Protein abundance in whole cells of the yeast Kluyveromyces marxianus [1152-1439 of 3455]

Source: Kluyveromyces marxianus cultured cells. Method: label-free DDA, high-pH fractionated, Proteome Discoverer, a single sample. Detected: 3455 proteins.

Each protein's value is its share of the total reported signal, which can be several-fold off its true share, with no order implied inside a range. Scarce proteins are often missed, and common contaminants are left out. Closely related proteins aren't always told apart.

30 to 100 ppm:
symbol	name
ADP1	Probable ATP-dependent permease
AGX1	Alanine--glyoxylate aminotransferase 1
AIM34	SAP super family
AIM37	Uncharacterized protein YNL100W
AIM41	Altered inheritance of mitochondria protein 41
AIM5	MICOS complex subunit MIC12
AIP1	Actin-interacting protein 1
aldA	Putative aldehyde dehydrogenase-like protein C922.07c
ALDH22A1	Putative aldehyde dehydrogenase-like protein YHR039C
APL6	AP-3 complex subunit beta
ARO7	Chorismate mutase
ARP9	Actin-like protein ARP9
ASF1	Histone chaperone
bioA	Uncharacterized aminotransferase C1771.03c
BOI1	Protein BOI2
BPT1	Bile pigment transporter 1
CAJ1	Protein CAJ1
CAT2	Carnitine O-acetyltransferase
CBK1	Serine/threonine-protein kinase CBK1
CBP6	Cytochrome B pre-mRNA-processing protein 6
CCR4	Glucose-repressible alcohol dehydrogenase transcriptional effector
CDC73	Cell division control protein 73
CEG1	mRNA-capping enzyme subunit alpha
CET1	mRNA-capping enzyme subunit beta
CKA1	Casein kinase II subunit alpha
CLC1	Clathrin light chain
COQ5	2-methoxy-6-polyprenyl-1,4-benzoquinol methylase, mitochondrial
COQ6	Ubiquinone biosynthesis monooxygenase COQ6, mitochondrial
CPT1	Cholinephosphotransferase 1
CRC1	Mitochondrial carnitine carrier
CYC3	Cytochrome c heme lyase
CYC8	General transcriptional corepressor CYC8
CYM1	Mitochondrial presequence protease
CYT2	Cytochrome c heme lyase
DBP9	ATP-dependent RNA helicase DBP9
DID4	DOA4-independent degradation protein 4
DIM1	rRNA adenine N(6)-methyltransferase
DIS3	Exosome complex exonuclease DIS3
DUR1,2	Urea amidolyase
EFM1	Uncharacterized protein YHL039W
ELP3	Elongator complex protein 3
EMP24	Endosomal protein P24B
ENT5	Epsin-like protein
ESS1	Peptidyl-prolyl cis-trans isomerase
ETR1	Probable trans-2-enoyl-CoA reductase
FBP26	Fructose-2
FMP25	Protein FMP25
FPR2	Peptidylprolyl isomerase
FYV4	Protein FYV4
GAL11	Mediator of RNA polymerase II transcription subunit 15
GCD1	Translation initiation factor eIF-2B subunit gamma
GET1	Golgi to ER traffic protein 1
GIM3	Prefoldin subunit 4
GIS2	Zinc finger protein GIS2
GLE2	Nucleoporin GLE2
GRX3	Monothiol glutaredoxin-3
HBN1	Putative nitroreductase HBN1
HFD1	Aldehyde dehydrogenase
HNT1	Hit family protein 1
HOG1	Mitogen-activated protein kinase
HRP1	Nuclear polyadenylated RNA-binding protein 4
HSF	Heat shock factor protein
IAH1	Isoamyl acetate-hydrolyzing esterase
IGO2	mRNA stability protein
IMH1	Golgin IMH1
INU1	Inulinase
ISD11	Protein ISD11
KLMA_10096	Uncharacterized protein YCR043C
KLMA_10227	ATP synthase subunit H
KLMA_10530	UPF0726 protein YFR011C
KLMA_20345	Protein FUN14
KLMA_20431	Uncharacterized protein YER152C
KLMA_30279	Uncharacterized protein YEL043W
KLMA_30391	37S ribosomal protein SWS2
KLMA_30397	Uncharacterized protein YDR282C
KLMA_30659	Peptide hydrolase
KLMA_40227	POU domain
KLMA_40320	Uncharacterized protein YOL098C
KLMA_40327	37S ribosomal protein S16
KLMA_40607	54S ribosomal protein L39
KLMA_50082	S-formylglutathione hydrolase
KLMA_50135	ATP synthase subunit H
KLMA_50441	Uncharacterized protein YPR117W
KLMA_60307	Mmc1 C-terminal domain-containing protein
KLMA_60337	Uncharacterized protein YKL027W
KLMA_60481	NADPH-dependent alpha-keto amide reductase
KLMA_60530	Mitochondrial import receptor subunit TOM7
KLMA_70080	TYR_PHOSPHATASE_2 domain-containing protein
KLMA_70244	DNA damage-binding protein CMR1
KLMA_70340	54S ribosomal protein L16
KLMA_70343	Pyridoxal phosphate homeostasis protein
KLMA_70438	Uncharacterized peptidase YFR006W
KLMA_80060	Uncharacterized oxidoreductase YGL039W
KLMA_80085	Uncharacterized protein YOR021C
KLMA_80249	UPF0364 protein YMR027W
KRE5	Killer toxin-resistance protein 5
LAA1	Uncharacterized protein
LYP1	Lysine-specific permease
MAK11	Protein MAK11
MAP2	Methionine aminopeptidase 2
MCD4	GPI ethanolamine phosphate transferase 1
MCK1	Protein kinase MCK1
MCM4	DNA helicase
MCM5	DNA helicase
MCM6	DNA helicase
MDL2	ATP-dependent permease MDL2
MDR1	GTPase-activating protein GYP2
MDY2	Ubiquitin-like protein MDY2
MET7	Folylpolyglutamate synthase
MHR1	Mitochondrial homologous recombination protein 1
MNS1	alpha-1,2-Mannosidase
MPD2	Protein disulfide isomerase MPD2
MPP10	U3 small nucleolar ribonucleoprotein protein MPP10
MRD1	Multiple RNA-binding domain-containing protein 1
MRP10	37S ribosomal protein mrp10, mitochondrial
MRPL15	54S ribosomal protein L15
MRPL50	54S ribosomal protein L50
MRS4	Mitochondrial RNA-splicing protein MRS4
MSD1	AspS_bact
MSE1	Glutamyl-tRNA synthetase
MSN5	Protein MSN5
MXR1	Peptide methionine sulfoxide reductase
MZM1	Protein FMP36
NAB2	Nuclear polyadenylated RNA-binding protein NAB2
NAM2	Leucyl-tRNA synthetase
NCB2	Negative cofactor 2 complex subunit beta
NCE102	Non-classical export protein 2
NMA1	Nicotinamide-nucleotide adenylyltransferase 1
NMD3	60S ribosomal export protein NMD3
NMD5	Nonsense-mediated mRNA decay protein 5
NOP12	Nucleolar protein 12
NOP14	Probable nucleolar complex protein 14
NPC2	Phosphatidylglycerol/phosphatidylinositol transfer protein
NPR1	Nitrogen permease reactivator protein
NUP116	Nucleoporin NUP116/NSP116
NUP120	Nucleoporin NUP120
NUP145	Nucleoporin NUP145
NUP85	Nuclear pore complex protein Nup85
OSH2	Oxysterol-binding protein homolog 1
OSH3	Oxysterol-binding protein homolog 3
OSH7	Oxysterol-binding protein homolog 7
OST3	Dolichyl-diphosphooligosaccharide--protein glycosyltransferase subunit 3
OXA1	Mitochondrial inner membrane protein OXA1
P00709ups	Alpha-lactalbumin (Chain 20-142)
P01008ups	Antithrombin-III (Chain 33-464)
PAA1	Polyamine N-acetyltransferase 1
PBP1	PAB1-binding protein 1
PBY1	TTL domain-containing protein YBR094W
PEP4	Saccharopepsin
PET100	Protein PET100
PET117	Protein PET117
PFY1	Profilin
PHO87	Inorganic phosphate transporter PHO87
POB3	FACT complex subunit POB3
POL1	DNA polymerase
POM152	Nucleoporin POM152
POM33	UPF0121 membrane protein YLL023C
PRE1	Proteasome subunit beta
PRE2	Proteasome component PRE2
PRE4	Proteasome subunit beta
PRE7	Proteasome component C5
PRO2	Gamma-glutamyl phosphate reductase
PSD1	Phosphatidylserine decarboxylase proenzyme 1, mitochondrial
PTA1	Pre-tRNA-processing protein PTA1
PTH2	Peptidyl-tRNA hydrolase 2
PUF3	mRNA-binding protein PUF3
PUS1	tRNA pseudouridine synthase 1
PWP2	Periodic tryptophan protein 2
QNS1	Glutamine-dependent NAD(+) synthetase
RDL2	Putative thiosulfate sulfurtransferase FMP31
RER1	Protein RER1
RFC2	Replication factor C subunit 2
RFC3	Replication factor C subunit 3
RFC4	Replication factor C subunit 4
RIB4	6,7-dimethyl-8-ribityllumazine synthase
RIX1	Pre-rRNA-processing protein RIX1
RML2	54S ribosomal protein RML2
ROM2	RHO1 GDP-GTP exchange protein 2
RPA34	DNA-directed RNA polymerase I subunit RPA34
RPA43	DNA-directed RNA polymerase I subunit RPA43
RPB11	DNA-directed RNA polymerase II subunit RPB11
RPC10	DNA-directed RNA polymerases I
rplO	54S ribosomal protein L10
RRB1	Ribosome assembly protein RRB1
RSM18	Ribosomal_S18 super family
RSM19	37S ribosomal protein S19
RSM27	Mitochondral 37S ribosomal protein S27
SAM4	Homocysteine S-methyltransferase 2
SAP190	SIT4-associating protein SAP190
SCP1	Transgelin
SDO1	Ribosome maturation protein SDO1
SKP1	Suppressor of kinetochore protein 1
SLY1	Protein SLY1
SMC3	Structural maintenance of chromosomes protein
SNQ2	Protein SNQ2
SPB1	AdoMet-dependent rRNA methyltransferase SPB1
SQT1	Ribosome assembly protein SQT1
SRC1	Src1p
SSF1	Ribosome biogenesis protein SSF2
SSM4	Protein SSM4
SSP120	Protein SSP120
STT3	Dolichyl-diphosphooligosaccharide--protein glycosyltransferase subunit STT3
STT4	Phosphatidylinositol 4-kinase STT4
SUA5	Threonylcarbamoyl-AMP synthase
SUM1	Suppressor of mar1-1 protein
SWE1	Mitosis inhibitor protein kinase SWE1
SWI3	RSC chromatin remodeling complex subunit RSC8
THO2	THO complex subunit 2
TIM13	Mitochondrial import inner membrane translocase subunit TIM13
TPK1	cAMP-dependent protein kinase type 3
TPK2	cAMP-dependent protein kinase type 2
TPO1	Polyamine transporter 1
TRS23	Transport protein particle 23 kDa subunit
TSR1	Ribosome biogenesis protein TSR1
TSR4	Uncharacterized protein YOL022C
TWF1	Twinfilin-1
UBA4	Adenylyltransferase and sulfurtransferase UBA4
UBP1	Ubiquitin carboxyl-terminal hydrolase
UGA4	GABA-specific permease
URE2	Protein URE2
USO1	Intracellular protein transport protein USO1
UTP13	U3 small nucleolar RNA-associated protein 13
UTP20	U3 small nucleolar RNA-associated protein 20
UTP4	U3 small nucleolar RNA-associated protein 4
VPS4	Vacuolar protein sorting-associated protein 4
VPS74	Vacuolar protein sorting-associated protein 74
YAP1801	Clathrin coat assembly protein AP180A
YBP1	YAP1-binding protein 1
YPP1	Cargo-transport protein YPP1
YPS1	Aspartic proteinase 3
YPT6	GTP-binding protein YPT6
YRB2	Ran-specific GTPase-activating protein 2
ZRC1	Zinc/cadmium resistance protein

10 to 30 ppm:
gene	description
ACK1	Activator of C kinase protein 1
ACS1	Acetyl-coenzyme A synthetase
ARH1	NADPH:adrenodoxin oxidoreductase, mitochondrial
ARP4	Actin-related protein 4
ATM1	Iron-sulfur clusters transporter ATM1
ATP23	Mitochondrial inner membrane protease ATP23
BCP1	Protein BCP1
BUD7	Protein BCH1
CMC2	COX assembly mitochondrial protein
COQ1	Hexaprenyl pyrophosphate synthetase
CPS1	Putative carboxypeptidase YOL153C
ECM4	Glutathione S-transferase omega-like 2
ELP2	Elongator complex protein 2
ERO1	Endoplasmic oxidoreductin-1
GET2	Golgi to ER traffic protein 2
GOS1	Golgi SNAP receptor complex member 1
GSH2	Glutathione synthetase
HMT1	HNRNP arginine N-methyltransferase
HNM1	Choline transport protein
IMP3	U3 small nucleolar ribonucleoprotein protein IMP3
ISW2	ISWI chromatin-remodeling complex ATPase ISW2
KLMA_10630	DOCK-like protein YLR422W
KLMA_30085	Uncharacterized protein YOR296W
KLMA_30368	Dentin matrix acidic phosphoprotein 1
LSG1	Large subunit GTPase 1
MAP1	Methionine aminopeptidase
MCM3	DNA helicase
MRI1	Methylthioribose-1-phosphate isomerase
MSY1	Tyrosine--tRNA ligase
NDC1	Nucleoporin NDC1
NOP15	Ribosome biogenesis protein 15
NUP188	Nucleoporin NUP188
OXP1	Uncharacterized protein YKL215C
PET191	Mitochondrial protein PET191
PMR1	Calcium-transporting ATPase
PNC1	Nicotinamidase
RAS2	Uncharacterized protein
RPB7	DNA-directed RNA polymerase II subunit RPB7
rplC	54S ribosomal protein L9
RRP9	Ribosomal RNA-processing protein 9
RSA3	Ribosome assembly protein 3
RSC4	Chromatin structure-remodeling complex subunit RSC4
RSC9	Chromatin structure-remodeling complex subunit RSC9
RTG2	Retrograde regulation protein 2
SAS10	Something about silencing protein 10
SCW4	Probable family 17 glucosidase SCW4
SFH1	Chromatin structure-remodeling complex subunit SFH1
SNX3	Sorting nexin-3
TMA22	Translation machinery-associated protein 22
TRM5	tRNA (guanine(37)-N1)-methyltransferase
TRM82	tRNA (guanine-N(7)-)-methyltransferase non-catalytic subunit TRM82
UBR1	E3 ubiquitin-protein ligase
VPS13	Vacuolar protein sorting-associated protein
YET1	Endoplasmic reticulum transmembrane protein 1
ZTA1	Probable quinone oxidoreductase